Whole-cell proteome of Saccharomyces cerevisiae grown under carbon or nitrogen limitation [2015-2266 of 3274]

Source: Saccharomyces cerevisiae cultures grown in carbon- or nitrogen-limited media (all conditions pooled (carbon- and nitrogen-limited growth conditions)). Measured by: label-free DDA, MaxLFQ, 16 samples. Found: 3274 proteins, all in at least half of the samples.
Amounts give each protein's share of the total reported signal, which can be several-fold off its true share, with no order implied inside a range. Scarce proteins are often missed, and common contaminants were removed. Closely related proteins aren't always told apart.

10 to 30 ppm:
- ABD1 (mRNA cap guanine-N(7) methyltransferase)
- ACF2 (Glucan endo-1,3-beta-D-glucosidase 2)
- ALF1 (Tubulin-specific chaperone B)
- APM1 (AP-1 complex subunit mu-1-I)
- APM3 (AP-3 complex subunit mu)
- APN1 (Apurinic-apyrimidinic endonuclease 1)
- ARA2 (D-arabinose 1-dehydrogenase)
- ARL3 (ADP-ribosylation factor-like protein 3)
- ARP5 (Actin-related protein 5)
- ARP6 (Actin-like protein ARP6)
- ATG3 (Autophagy-related protein 3)
- ATG33 (Autophagy-related protein 33)
- ATM1 (Iron-sulfur clusters transporter ATM1, mitochondrial)
- ATP12 (Protein ATP12, mitochondrial)
- ATP19 (ATP synthase subunit K, mitochondrial)
- AVT4 (Vacuolar amino acid transporter 4)
- BAP2 (Leu/Val/Ile amino-acid permease)
- BET1 (Protein transport protein BET1)
- BET2 (Geranylgeranyl transferase type-2 subunit beta)
- BLM10 (Proteasome activator BLM10)
- BNA5 (Kynureninase)
- BNI5 (Bud neck protein 5)
- BOI1 (BEM1-interacting protein 1)
- BPT1 (Bile pigment transporter 1)
- BUD17 (Putative pyridoxal kinase BUD17)
- CAB3 (Coenzyme A biosynthesis protein 3)
- CAF4 (CCR4-associated factor 4)
- CBK1 (Serine/threonine-protein kinase CBK1)
- CBP6 (Cytochrome B pre-mRNA-processing protein 6)
- CDC55 (Protein phosphatase PP2A regulatory subunit B)
- CEX1 (Cytoplasmic export protein 1)
- CHS3 (Chitin synthase 3)
- CMK1 (Calcium/calmodulin-dependent protein kinase I)
- CNE1 (Calnexin homolog)
- COQ1 (Hexaprenyl pyrophosphate synthase, mitochondrial)
- COQ11 (MIOREX complex component 2)
- COX1 (Cytochrome c oxidase subunit 1)
- CRG1 (Probable S-adenosylmethionine-dependent methyltransferase CRG1)
- CST26 (2-acyl-1-lysophosphatidylinositol acyltransferase)
- CUE1 (Coupling of ubiquitin conjugation to ER degradation protein 1)
- DCP1 (mRNA-decapping enzyme subunit 1)
- DCS2 (Inactive diphosphatase DCS2)
- DOM34 (Protein DOM34)
- DOT5 (Peroxiredoxin DOT5)
- DUS1 (tRNA-dihydrouridine(16/17) synthase [NAD(P)(+)])
- EAP1 (Protein EAP1)
- ECM31 (3-methyl-2-oxobutanoate hydroxymethyltransferase)
- EFG1 (rRNA-processing protein EFG1)
- EFR3 (Protein EFR3)
- EMG1 (Ribosomal RNA small subunit methyltransferase NEP1)
- ENB1 (Siderophore iron transporter ENB1)
- ERJ5 (ER-localized J domain-containing protein 5)
- ESF1 (Pre-rRNA-processing protein ESF1)
- FCF2 (rRNA-processing protein FCF2)
- FMP10 (Uncharacterized mitochondrial membrane protein FMP10)
- FOL3 (Dihydrofolate synthetase)
- FRA1 (Putative Xaa-Pro aminopeptidase FRA1)
- FRQ1 (Calcium-binding protein NCS-1)
- FUS3 (Mitogen-activated protein kinase FUS3)
- GCD14 (tRNA (adenine(58)-N(1))-methyltransferase catalytic subunit TRM61)
- GID8 (GID complex subunit 8)
- GIN4 (Serine/threonine-protein kinase GIN4)
- GLE2 (mRNA export factor GLE2)
- GLG1 (Glycogenin-1)
- GNT1 (Glucose N-acetyltransferase 1)
- GPM2 (Phosphoglycerate mutase 2)
- GPX2 (Glutathione peroxidase-like peroxiredoxin 2)
- GTB1 (Glucosidase 2 subunit beta)
- GYL1 (Probable GTPase-activating protein GYL1)
- GYP5 (GTPase-activating protein GYP5)
- HMG2 (3-hydroxy-3-methylglutaryl-coenzyme A reductase 2)
- HMX1 (Heme-binding protein HMX1)
- HNM1 (Choline transporter)
- HNT2 (Bis(5'-adenosyl)-triphosphatase)
- HPM1 (Histidine protein methyltransferase 1)
- HPR1 (THO complex subunit HPR1)
- HRK1 (Serine/threonine-protein kinase HRK1)
- HRR25 (Casein kinase I homolog HRR25)
- HSP42 (Heat shock protein 42)
- HXT5 (Probable glucose transporter HXT5)
- ICE2 (Protein ICE2)
- IES4 (Ino eighty subunit 4)
- INM2 (Inositol monophosphatase 2)
- INO80 (Chromatin-remodeling ATPase INO80)
- INP52 (Polyphosphatidylinositol phosphatase INP52)
- INP53 (Polyphosphatidylinositol phosphatase INP53)
- KAE1 (tRNA N6-adenosine threonylcarbamoyltransferase)
- KIN28 (Serine/threonine-protein kinase KIN28)
- KRE5 (Killer toxin-resistance protein 5)
- LCP5 (U3 small nucleolar ribonucleoprotein protein LCP5)
- LDH1 (Lipid droplet hydrolase 1)
- LEO1 (RNA polymerase-associated protein LEO1)
- LOT6 (NAD(P)H-dependent FMN reductase LOT6)
- MAK11 (Protein MAK11)
- MAK3 (N-alpha-acetyltransferase 30)
- MAM3 (Protein MAM3)
- MCD4 (GPI ethanolamine phosphate transferase 1)
- MCM3 (DNA replication licensing factor MCM3)
- MCX1 (ATP-dependent clpX-like chaperone, mitochondrial)
- MDL2 (ATP-dependent permease MDL2, mitochondrial)
- MED6 (Mediator of RNA polymerase II transcription subunit 6)
- MET3 (Sulfate adenylyltransferase)
- MET8 (Siroheme biosynthesis protein MET8)
- MEX67 (mRNA export factor MEX67)
- MGR1 (Mitochondrial inner membrane i-AAA protease supercomplex subunit MGR1)
- MIC26 (MICOS subunit MIC26)
- MIT1 (Transcriptional regulator MIT1)
- MKC7 (Aspartic proteinase MKC7)
- MLP1 (Protein MLP1)
- MNS1 (Endoplasmic reticulum mannosyl-oligosaccharide 1,2-alpha-mannosidase)
- MOB1 (DBF2 kinase activator protein MOB1)
- MOT2 (General negative regulator of transcription subunit 4)
- MRC1 (Mediator of replication checkpoint protein 1)
- MRP51 (Small ribosomal subunit protein bS1m)
- MRP7 (Large ribosomal subunit protein bL27m)
- MRPL31 (Large ribosomal subunit protein mL60)
- MRPL7 (Large ribosomal subunit protein uL5m)
- MRPS35 (Small ribosomal subunit protein mS45)
- MRPS5 (Small ribosomal subunit protein uS5m)
- MRX12 (MIOREX complex component 12)
- MTR2 (mRNA transport regulator MTR2)
- MVP1 (Sorting nexin MVP1)
- NAM9 (Small ribosomal subunit protein uS4m)
- NHP6B (Non-histone chromosomal protein 6B)
- NMD4 (Nonsense-mediated decay protein 4)
- NNF2 (Protein NNF2)
- NOB1 (20S-pre-rRNA D-site endonuclease NOB1)
- NOP10 (H/ACA ribonucleoprotein complex subunit NOP10)
- NOP14 (Nucleolar complex protein 14)
- NOP15 (Ribosome biogenesis protein 15)
- NRP1 (Putative RNA-binding protein involved in heterochromatin assembly)
- NTA1 (Protein N-terminal amidase)
- NUP1 (Nucleoporin NUP1)
- NUP100 (Nucleoporin NUP100/NSP100)
- NUP192 (Nucleoporin NUP192)
- NUP82 (Nucleoporin NUP82)
- NUT2 (Mediator of RNA polymerase II transcription subunit 10)
- NVJ2 (Nucleus-vacuole junction protein 2)
- OCH1 (Initiation-specific alpha-1,6-mannosyltransferase)
- ODC1 (Mitochondrial 2-oxodicarboxylate carrier 1)
- OSM1 (Fumarate reductase 2)
- PAL1 (Protein PAL1)
- PAR32 (Protein PAR32)
- PEP12 (Syntaxin PEP12)
- PET127 (Putative mitochondrial translation system component PET127)
- PEX3 (Peroxisomal biogenesis factor 3)
- PEX5 (Peroxisomal targeting signal receptor)
- PHO81 (Phosphate system positive regulatory protein PHO81)
- POL3 (DNA polymerase delta catalytic subunit)
- POP2 (Poly(A) ribonuclease POP2)
- PPA2 (Inorganic pyrophosphatase, mitochondrial)
- PPH21 (Serine/threonine-protein phosphatase PP2A-1 catalytic subunit)
- PXR1 (Protein PXR1)
- RAT1 (5'-3' exoribonuclease 2)
- RAX2 (Bud site selection protein RAX2)
- REG1 (Resistance to glucose repression protein 1)
- RET1 (DNA-directed RNA polymerase III subunit RPC2)
- RFC5 (Replication factor C subunit 5)
- RHB1 (GTP-binding protein RHB1)
- RIX7 (Ribosome biogenesis ATPase RIX7)
- RKM4 (Ribosomal lysine N-methyltransferase 4)
- RML2 (Large ribosomal subunit protein uL2m)
- RNH70 (RNA exonuclease 1)
- ROY1 (Non-SCF-type F-box protein ROY1)
- RPC34 (DNA-directed RNA polymerase III subunit RPC6)
- RPC82 (DNA-directed RNA polymerase III subunit RPC3)
- RPO31 (DNA-directed RNA polymerase III subunit RPC1)
- RRP6 (Exosome complex exonuclease RRP6)
- RRP8 (25S rRNA (adenine(645)-N(1))-methyltransferase)
- RSA4 (Ribosome assembly protein 4)
- RSC58 (Chromatin structure-remodeling complex protein RSC58)
- RSM23 (Small ribosomal subunit protein mS29)
- RSM7 (Small ribosomal subunit protein uS7m)
- RTF1 (RNA polymerase-associated protein RTF1)
- RTR1 (RNA polymerase II subunit B1 CTD phosphatase RTR1)
- SAM50 (Sorting assembly machinery 50 kDa subunit)
- SCJ1 (DnaJ-related protein SCJ1)
- SDS24 (Protein SDS24)
- SEC5 (Exocyst complex component SEC5)
- SEC9 (Protein transport protein SEC9)
- SED5 (Integral membrane protein SED5)
- SEG1 (Eisosome protein SEG1)
- SGV1 (Serine/threonine-protein kinase BUR1)
- SHO1 (High osmolarity signaling protein SHO1)
- SHQ1 (Protein SHQ1)
- SLD5 (DNA replication complex GINS protein SLD5)
- SLM1 (Phosphatidylinositol 4,5-bisphosphate-binding protein SLM1)
- SMB1 (Small nuclear ribonucleoprotein-associated protein B)
- SMD2 (Small nuclear ribonucleoprotein Sm D2)
- SMX2 (Small nuclear ribonucleoprotein G)
- SMY1 (Kinesin-related protein SMY1)
- SNF12 (Transcription regulatory protein SNF12)
- SOL2 (6-phosphogluconolactonase-like protein 2)
- SPB1 (27S pre-rRNA (guanosine(2922)-2'-O)-methyltransferase)
- SPC3 (Signal peptidase complex subunit 3)
- SPT8 (SAGA complex subunit SPT8)
- SRB2 (Mediator of RNA polymerase II transcription subunit 20)
- SRN2 (Protein SRN2)
- SSF1 (Ribosome biogenesis protein SSF1)
- SSN3 (Meiotic mRNA stability protein kinase SSN3)
- SUA7 (Transcription initiation factor IIB)
- SUB1 (RNA polymerase II transcriptional coactivator SUB1)
- SWA2 (Auxilin-like clathrin uncoating factor SWA2)
- SWH1 (Oxysterol-binding protein homolog 1)
- TAH18 (NADPH-dependent diflavin oxidoreductase 1)
- TAZ1 (Tafazzin)
- TDA3 (Putative oxidoreductase TDA3)
- THI6 (Thiamine biosynthetic bifunctional enzyme)
- THP2 (THO complex subunit THP2)
- TIM22 (Mitochondrial import inner membrane translocase subunit TIM22)
- TIM54 (Mitochondrial import inner membrane translocase subunit TIM54)
- TIM8 (Mitochondrial import inner membrane translocase subunit TIM8)
- TIP20 (Protein transport protein TIP20)
- TLG2 (t-SNARE affecting a late Golgi compartment protein 2)
- TOA1 (Transcription initiation factor IIA large subunit)
- TOM71 (Protein TOM71)
- TRM9 (tRNA (carboxymethyluridine(34)-5-O)-methyltransferase)
- TVP18 (Golgi apparatus membrane protein TVP18)
- TVP38 (Golgi apparatus membrane protein TVP38)
- UBP15 (Ubiquitin carboxyl-terminal hydrolase 15)
- UBP3 (Ubiquitin carboxyl-terminal hydrolase 3)
- USA1 (U1 SNP1-associating protein 1)
- UTP18 (U3 small nucleolar RNA-associated protein 18)
- UTP23 (rRNA-processing protein UTP23)
- UTP25 (U3 small nucleolar RNA-associated protein 25)
- VTC5 (Vacuole transporter chaperone complex subunit 5)
- WHI3 (Protein WHI3)
- XKS1 (Xylulose kinase)
- YBL029C-A (UPF0768 protein YBL029C-A)
- YBR062C (Uncharacterized RING finger protein YBR062C)
- YBR242W (5'-deoxynucleotidase YBR242W)
- YCK3 (Casein kinase I homolog 3)
- YCL012C (UPF0357 protein YCL012C)
- YCR016W (Uncharacterized protein YCR016W)
- YDR391C (Uncharacterized protein YDR391C)
- YGR210C (Uncharacterized GTP-binding protein YGR210C)
- YHR045W (Putative uncharacterized protein YHR045W)
- YHR122W (MIP18 family protein YHR122W)
- YIH1 (Protein IMPACT homolog)
- YIM1 (Protein YIM1)
- YLR118C (Acyl-protein thioesterase 1)
- YLR173W (Putative uncharacterized protein YLR173W)
- YLR287C (Uncharacterized protein YLR287C)
- YML082W (Putative cystathionine gamma-synthase YML082W)
- YMR124W (Uncharacterized protein YMR124W)
- YMR31 (Alpha-ketoglutarate dehydrogenase subunit 4, mitochondrial)
- YPI1 (Type 1 phosphatases regulator YPI1)
- YPP1 (Cargo-transport protein YPP1)
- YRB2 (Ran-specific GTPase-activating protein 2)
- YSP2 (Membrane-anchored lipid-binding protein YSP2)
- YTA7 (ATPase histone chaperone YTA7)
- YVH1 (Tyrosine-protein phosphatase YVH1)